**Bile acid composition of small intestinal contents in female C57BL/6 mice on standard chow**

Luminal contents of the small intestine were taken from untreated young adult female C57BL/6 mice fed standard chow, and eleven bile acids were quantified by targeted LC-MS/MS against labelled internal standards. Mice conjugate bile acids mainly with taurine and make muricholic acids, which humans largely lack. Gut bacteria deconjugate bile acids and convert primary ones such as cholic and chenodeoxycholic acid into secondary ones such as deoxycholic and lithocholic acid.

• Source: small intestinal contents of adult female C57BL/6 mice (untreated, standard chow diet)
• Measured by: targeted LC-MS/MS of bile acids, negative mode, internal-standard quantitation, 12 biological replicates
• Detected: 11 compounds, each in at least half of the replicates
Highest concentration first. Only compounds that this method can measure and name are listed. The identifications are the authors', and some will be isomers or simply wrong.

Taurocholic acid; Tauro-beta-muricholic acid; Tauro-alpha-muricholic acid; Cholic acid; Tauroursodeoxycholic acid; Taurochenodeoxycholic acid; beta-Muricholic acid; Taurodeoxycholic acid.
Chenodeoxycholic acid; Taurolithocholic acid; Glycodeoxycholic acid.

Taurine-conjugated primary bile acids lead the list: taurocholic acid and tauro-beta- and tauro-alpha-muricholic acid. Secondary bile acids such as taurodeoxycholic and taurolithocholic acid are minor. The only glycine conjugate measured, glycodeoxycholic acid, is at trace levels, as expected in mice.